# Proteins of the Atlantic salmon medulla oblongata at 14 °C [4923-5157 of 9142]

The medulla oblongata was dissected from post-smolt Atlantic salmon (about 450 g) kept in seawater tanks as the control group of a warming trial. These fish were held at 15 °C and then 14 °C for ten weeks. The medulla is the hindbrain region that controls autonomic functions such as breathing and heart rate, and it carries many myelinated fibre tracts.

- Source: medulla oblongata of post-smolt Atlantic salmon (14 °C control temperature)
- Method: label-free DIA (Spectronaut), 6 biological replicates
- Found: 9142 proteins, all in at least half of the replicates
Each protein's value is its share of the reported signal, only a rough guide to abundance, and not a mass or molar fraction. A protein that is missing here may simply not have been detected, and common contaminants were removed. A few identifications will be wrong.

- F-box only protein 50 (NCCRP-1); 11 ppm
- Macrophage-capping protein-like isoform X1 (LOC106608675); 11 ppm
- Ras-related protein Rab-12 (rab12); 11 ppm
- protein kinase C (LOC106560658); 11 ppm
- Solute carrier family 25 member 35 (slc25a35); 11 ppm
- Rho GTPase-activating protein 23-like isoform X1 (LOC106579110); 11 ppm
- Transporter (LOC106587063); 11 ppm
- L-2-hydroxyglutarate dehydrogenase, mitochondrial (l2hgdh); 11 ppm
- Roundabout homolog 1-like isoform X1 (LOC106603264); 11 ppm
- FYVE, RhoGEF and PH domain-containing protein 4-like isoform X1 (LOC106573185); 11 ppm
- DNA-directed RNA polymerase III subunit RPC4 (RPC4); 11 ppm
- Ras-related protein ralB-B-like isoform X1 (LOC106575191); 11 ppm
- Cardiomyopathy-associated protein 5-like isoform X1 (LOC106577504); 11 ppm
- Armadillo repeat protein deleted in velo-cardio-facial syndrome homolog isoform X1 (LOC106580469); 11 ppm
- Midkine-B-like (PTA2); 11 ppm
- SPARC (SPRC); 11 ppm
- Beta-glucuronidase-like (LOC106567395); 11 ppm
- Caprin-1-like isoform X1 (LOC106562317); 11 ppm
- Prolyl endopeptidase (PPCE); 11 ppm
- Trans-1,2-dihydrobenzene-1,2-diol dehydrogenase-like (LOC106587215); 11 ppm
- Phosphatidylinositol-4,5-bisphosphate 4-phosphatase (tmem55a); 11 ppm
- VPS35 endosomal protein-sorting factor-like (cssa28h16orf62); 11 ppm
- Alanine--glyoxylate aminotransferase 2, mitochondrial (AGT2); 11 ppm
- Serrate RNA effector molecule homolog (LOC106603397); 11 ppm
- peptidylprolyl isomerase (LOC106588749); 11 ppm
- FYVE, RhoGEF and PH domain-containing protein 3-like isoform X1 (LOC106571892); 11 ppm
- Fas apoptotic inhibitory molecule 1-like (LOC106586020); 11 ppm
- GTP-binding protein Rheb-like isoform X1 (LOC106590380); 11 ppm
- Methylosome subunit pICln (LOC106612879); 11 ppm
- Eukaryotic translation initiation factor 4B isoform X1 (LOC100380867); 11 ppm
- Catechol O-methyltransferase (COMT); 11 ppm
- Huntingtin-interacting protein 1-like isoform X1 (LOC106612577); 11 ppm
- dual-specificity kinase (LOC106578455); 11 ppm
- Plectin-like (LOC106604986); 11 ppm
- Kinesin-like protein KIF21A isoform X4 (LOC106573106); 11 ppm
- CXXC motif containing zinc binding protein (CA123); 11 ppm
- peptide-methionine (S)-S-oxide reductase (LOC106571446); 11 ppm
- SEC14 domain and spectrin repeat-containing protein 1 isoform X1 (LOC106582273); 11 ppm
- Alpha-L-fucosidase (fuca1); 11 ppm
- Mycophenolic acid acyl-glucuronide esterase, mitochondrial-like (LOC106563603); 11 ppm
- Protein bassoon-like (LOC106599044); 11 ppm
- GDP-fucose protein O-fucosyltransferase 1 (pofut1); 11 ppm
- Calpain small subunit 1-like (LOC106612687); 11 ppm
- Actin-related protein 2/3 complex subunit 3 (ARPC3); 11 ppm
- RNA helicase (LOC106571944); 11 ppm
- Vacuolar protein sorting-associated protein 18 homolog (LOC106608270); 11 ppm
- Protein prune homolog isoform X1 (LOC106569907); 11 ppm
- Niemann-Pick C1 protein-like (LOC106600427); 11 ppm
- Kynurenine formamidase (afmid); 11 ppm
- U6 snRNA-associated Sm-like protein LSm1 (LOC106580576); 11 ppm
- Gap junction protein (LOC106612324); 11 ppm
- YjeF N-terminal domain-containing protein 3-like (LOC106569553); 11 ppm
- Complement C5 (c5); 11 ppm
- Phosphofurin acidic cluster sorting protein 1-like isoform X1 (LOC106578017); 11 ppm
- LMBR1 domain-containing protein 2-B-like (LOC106563747); 11 ppm
- Neutral alpha-glucosidase AB isoform X1 (ganab); 11 ppm
- 45 kDa calcium-binding protein (LOC106567133); 11 ppm
- 60S ribosomal protein L4-A (RL4A); 11 ppm
- Zinc finger protein 346-like isoform X1 (LOC106603481); 11 ppm
- Gelsolin (LOC106609359); 11 ppm
- non-specific serine/threonine protein kinase (LOC106563488); 11 ppm
- Copine-7-like isoform X1 (LOC106562089); 11 ppm
- Hematological and neurological expressed 1 protein (HN1); 11 ppm
- Glycine cleavage system H protein (LOC106587183); 11 ppm
- Lymphocyte antigen 75-like (LOC106574232); 11 ppm
- Mesencephalic astrocyte-derived neurotrophic factor-like (LOC106566211); 11 ppm
- Coiled-coil domain-containing protein 136-like isoform X1 (LOC106561691); 11 ppm
- Neurobeachin-like (LOC106574788); 11 ppm
- Dedicator of cytokinesis protein 1-like (LOC106613940); 11 ppm
- C9orf46 (CI046); 11 ppm
- Acetyl-coenzyme A synthetase (ACS2L); 11 ppm
- Acyl-CoA:lysophosphatidylglycerol acyltransferase 1 (lpgat1); 11 ppm
- BolA-like protein 1 (BOLA1); 11 ppm
- Cdc42 effector protein 5 (LOC106605762); 11 ppm
- Lipase maturation factor (lmf1); 11 ppm
- Glutamate receptor 1-like (LOC106604348); 11 ppm
- Disintegrin and metalloproteinase domain-containing protein 10-like (LOC106561774); 11 ppm
- BAI1-associated protein 3-like (LOC106601145); 11 ppm
- Oxidoreductase GLYR1 (LOC106606187); 11 ppm
- Translin-associated protein X (TSNAX); 11 ppm
- Nuclear pore complex protein Nup93 (dead); 11 ppm
- E3 ubiquitin-protein ligase (LOC106612584); 11 ppm
- Probable N-acetyltransferase camello (LOC106591868); 11 ppm
- Kinesin-like protein KIF1B isoform X1 (kif1b); 11 ppm
- Transmembrane protein 132E isoform X1 (tmem132e); 11 ppm
- Protoporphyrinogen oxidase (PPOX); 11 ppm
- Myotubularin-related protein 5-like isoform X1 (LOC106576236); 11 ppm
- D-arabinitol 2-dehydrogenase [ribulose-forming] (LOC106565741); 11 ppm
- Cdc42 effector protein 1-like (LOC106607149); 11 ppm
- Probable G-protein coupled receptor 179 isoform X1 (LOC106564745); 11 ppm
- Coiled-coil domain-containing protein 28A (ccdc28a); 11 ppm
- Autophagy-related protein 101 (LOC106567955); 11 ppm
- exo-alpha-sialidase (LOC106570060); 11 ppm
- Purine-rich element-binding protein gamma (purg); 11 ppm
- Synaptosomal-associated protein 47-like isoform X1 (LOC106599880); 11 ppm
- Anion exchange protein (LOC106606856); 11 ppm
- Myosin heavy chain, striated muscle-like isoform X1 (LOC106569441); 11 ppm
- Probable D-lactate dehydrogenase, mitochondrial isoform X1 (ldhd); 11 ppm
- Protein Red (RED); 11 ppm
- Regulating synaptic membrane exocytosis protein 3-like (LOC106570720); 11 ppm
- Acyl-coenzyme A thioesterase 3-like isoform X1 (LOC106584569); 11 ppm
- Dopamine beta-hydroxylase (dbh); 11 ppm
- Apolipoprotein A-IV (APOA4); 11 ppm
- Neurosecretory protein VGF-like isoform X1 (LOC106608946); 11 ppm
- Guanine nucleotide-binding protein subunit gamma (LOC106574481); 11 ppm
- Brefeldin A-inhibited guanine nucleotide-exchange protein 3 isoform X1 (arfgef3); 11 ppm
- Voltage-dependent L-type calcium channel subunit beta-1-like (LOC106572718); 11 ppm
- Disabled homolog 2 isoform X1 (dab2); 11 ppm
- Clathrin interactor 1-like isoform X1 (LOC106612148); 11 ppm
- Protocadherin alpha-C2-like isoform X1 (LOC106590882); 11 ppm
- Isocitrate dehydrogenase (LOC106595310); 11 ppm
- threonine--tRNA ligase (LOC100380759); 11 ppm
- Phosphofurin acidic cluster sorting protein 1-like isoform X1 (LOC106602979); 11 ppm
- Transportin-1-like (LOC106569531); 11 ppm
- Chromatin complexes subunit BAP18-like isoform X1 (LOC106608937); 11 ppm
- 28S ribosomal protein S34, mitochondrial (RT34); 11 ppm
- N-alpha-acetyltransferase 25, NatB auxiliary subunit-like isoform X1 (LOC106562660); 11 ppm
- Caprin-1 isoform X1 (LOC100195798); 11 ppm
- Bifunctional epoxide hydrolase 2-like (LOC106604359); 11 ppm
- Inter-alpha-trypsin inhibitor heavy chain H3-like isoform X1 (LOC106565822); 11 ppm
- Nuclear distribution protein nudE-like 1-B (LOC106606306); 11 ppm
- Spectrin beta chain (LOC106602627); 11 ppm
- Oxysterol-binding protein (LOC106584321); 11 ppm
- Neurensin-1 (nrsn1); 11 ppm
- Protein arginine N-methyltransferase 8-B-like (LOC106576486); 11 ppm
- Ras-related protein Rab-3 (LOC106585027); 11 ppm
- Zinc finger CCCH domain-containing protein 15 (ZC3HF); 11 ppm
- CLIP-associating protein 2-like (LOC106570630); 11 ppm
- Coiled-coil and C2 domain-containing protein 1A-like (LOC106592420); 11 ppm
- Pleckstrin homology domain-containing family A member 7-like (LOC106587517); 11 ppm
- AP-3 complex subunit sigma-1 (AP3S1); 11 ppm
- Neurabin-1-like isoform X1 (LOC106570463); 11 ppm
- Condensin complex subunit 2 (LOC106585119); 11 ppm
- Phosphodiesterase (LOC106582264); 11 ppm
- Collagen alpha-2(I) chain isoform X1 (col1a2); 11 ppm
- E3 ubiquitin-protein ligase KCMF1 (YOY6); 11 ppm
- Serum albumin 2-like (LOC106570911); 11 ppm
- Adaptin ear-binding coat-associated protein 2-like isoform X1 (LOC106583104); 11 ppm
- E3 UFM1-protein ligase 1 (LOC106607723); 11 ppm
- B-cadherin-like (LOC106562057); 11 ppm
- Alpha-galactosidase (NAGAB); 11 ppm
- EH domain-containing protein 4 (EHD4); 11 ppm
- Liprin-alpha-4-like isoform X1 (LOC106583137); 11 ppm
- Regulator of G-protein signaling 6-like isoform X1 (LOC106611071); 11 ppm
- Sorting nexin (LOC106611592); 11 ppm
- DnaJ homolog subfamily C member 11 (DCJ11); 11 ppm
- 15 kDa selenoprotein-like (LOC106598901); 11 ppm
- Caltractin-like (LOC106604249); 11 ppm
- Lysophosphatidylcholine acyltransferase 1-like (LOC106592264); 11 ppm
- Serine/threonine-protein phosphatase 2A 55 kDa regulatory subunit B (LOC106579878); 11 ppm
- Disco-interacting protein 2 homolog B-A-like isoform X1 (LOC106572786); 11 ppm
- Synaptic vesicular amine transporter-like isoform X1 (LOC106576939); 11 ppm
- Mycophenolic acid acyl-glucuronide esterase, mitochondrial-like (LOC106597800); 11 ppm
- Dihydropyrimidine dehydrogenase (LOC106578501); 11 ppm
- DDRGK domain-containing protein 1 (ddrgk1); 11 ppm
- ER membrane protein complex subunit 4 (emc4); 11 ppm
- 3-phosphoinositide-dependent protein kinase 1 (LOC100380750); 11 ppm
- BAG family molecular chaperone regulator 1 (LOC106569734); 11 ppm
- Protein FAM49B-like (LOC106578680); 11 ppm
- Rap guanine nucleotide exchange factor 4-like isoform X1 (LOC106581759); 11 ppm
- Uncharacterized protein KIAA1107-like isoform X1 (LOC106584163); 11 ppm
- Sulfotransferase (ST1S3); 11 ppm
- Kinesin-associated protein 3-like (LOC106591047); 11 ppm
- Ubiquitin-like protein 4A-A (ubl4aa); 11 ppm
- Transcription factor BTF3 (LOC106596360); 11 ppm
- Protein phosphatase 1A-like (LOC106571506); 11 ppm
- Ribosome-recycling factor, mitochondrial (RRFM); 11 ppm
- Unconventional myosin-VI (myo6); 11 ppm
- Type-4 ice-structuring protein LS-12 (AFP4); 11 ppm
- Replication protein A subunit (rfa1); 11 ppm
- Aminoacyl tRNA synthase complex-interacting multifunctional protein 2-like (LOC106606672); 11 ppm
- F-box only protein 41-like isoform X1 (LOC106609977); 11 ppm
- MAP kinase-activating death domain protein (madd); 11 ppm
- Selenoprotein W (sepw1); 11 ppm
- Neural cell adhesion molecule L1-like isoform X1 (LOC106572712); 11 ppm
- Phosphatidylinositol 3,4,5-trisphosphate-dependent Rac exchanger 1 protein-like (LOC106572294); 11 ppm
- Reactive oxygen species modulator 1 (MGR2); 11 ppm
- Proteasome activator complex subunit 3-like (LOC106601269); 11 ppm
- Calumenin-A (calua); 11 ppm
- Phospholipase DDHD1-like isoform X1 (LOC106571651); 11 ppm
- 26S proteasome non-ATPase regulatory subunit 9 (PSMD9); 11 ppm
- DnaJ homolog subfamily C member 27-like (LOC106611405); 11 ppm
- Betaine--homocysteine S-methyltransferase 1 (bhmt); 11 ppm
- choline-phosphate cytidylyltransferase (LOC106568933); 11 ppm
- Ankyrin repeat domain-containing protein 46 (ANR46); 11 ppm
- Tensin-like isoform X1 (LOC106575567); 11 ppm
- Complement C2 (LOC106602980); 11 ppm
- Rap guanine nucleotide exchange factor 4-like isoform X1 (LOC106600087); 11 ppm
- Glutamate receptor 2-like (LOC106596081); 11 ppm
- Syntaxin-16-like isoform X1 (LOC106565427); 10 ppm
- 1-phosphatidylinositol 4-kinase (LOC106568269); 10 ppm
- Lysosome-associated membrane glycoprotein 1-like (LOC106586760); 10 ppm
- UPF0565 protein C2orf69 homolog isoform X1 (cssa21h2orf69); 10 ppm
- Mitochondrial ornithine transporter 1 (slc25a15); 10 ppm
- Neudesin isoform X1 (nenf); 10 ppm
- Disheveled-associated activator of morphogenesis 1 isoform X1 (daam1); 10 ppm
- Rab5 GDP/GTP exchange factor-like (LOC106612901); 10 ppm
- Phosphodiesterase (pde1c); 10 ppm
- Neurofibromin-like isoform X1 (LOC106603288); 10 ppm
- Na(+)/H(+) exchange regulatory cofactor NHE-RF (NHERF); 10 ppm
- Vigilin-like (LOC106608754); 10 ppm
- 28S ribosomal protein S11, mitochondrial isoform X1 (mrps11); 10 ppm
- FACT complex subunit SSRP1 (LOC100286423); 10 ppm
- RNA-binding protein EWS-like isoform X1 (LOC106580328); 10 ppm
- Protocadherin-10-like (LOC106610486); 10 ppm
- Splicing factor 3A subunit 2-like (LOC106599988); 10 ppm
- Beta-2-microglobulin (LOC106592944); 10 ppm
- Arrestin domain-containing protein 1-like isoform X1 (LOC106565553); 10 ppm
- Regulator of G-protein signaling 17-like isoform X1 (LOC106589666); 10 ppm
- Mitogen-activated protein kinase kinase kinase kinase 4-like isoform X1 (LOC106586477); 10 ppm
- Brain-specific angiogenesis inhibitor 1-associated protein 2 (LOC106605752); 10 ppm
- Peptidyl-prolyl cis-trans isomerase G-like (LOC106586208); 10 ppm
- proline--tRNA ligase (LOC106584039); 10 ppm
- Torsin-1A-interacting protein 2-like (LOC106560502); 10 ppm
- Charged multivesicular body protein 4b (LOC106565064); 10 ppm
- FK506-binding protein-like (LOC106591935); 10 ppm
- WD repeat-containing protein 47-like (LOC106569671); 10 ppm
- Vacuolar protein sorting-associated protein 33B isoform X1 (LOC106587690); 10 ppm
- Glutaredoxin-1 (GLRX1); 10 ppm
- WW domain-binding protein 2 (WBP2); 10 ppm
- Phosphatidylserine decarboxylase proenzyme, mitochondrial (PISD); 10 ppm
- Abhydrolase domain-containing protein 6 (ABHD6); 10 ppm
- La-related protein 6-like (LOC106587560); 10 ppm
- Interleukin enhancer-binding factor 3 homolog isoform X2 (ilf3); 10 ppm
- Dentin sialophosphoprotein-like isoform X1 (LOC106570420); 10 ppm
- sphingomyelin phosphodiesterase (smpd2); 10 ppm
- Actin-like protein 6B isoform X1 (acl6b); 10 ppm
- Spondin-1 (LOC106573225); 10 ppm
- Ubiquitin carboxyl-terminal hydrolase 8-like (LOC106592072); 10 ppm
- EMILIN-1-like isoform X1 (LOC106603011); 10 ppm
- Ras-related protein Rab-4 (LOC106603343); 10 ppm
- DnaJ homolog subfamily C member 5-like (LOC106566293); 10 ppm
- Charged multivesicular body protein 4b-like (LOC106582625); 10 ppm
- Drebrin-like protein isoform X1 (dbnl); 10 ppm
- ADP-ribosyl cyclase/cyclic ADP-ribose hydrolase (LOC106590200); 10 ppm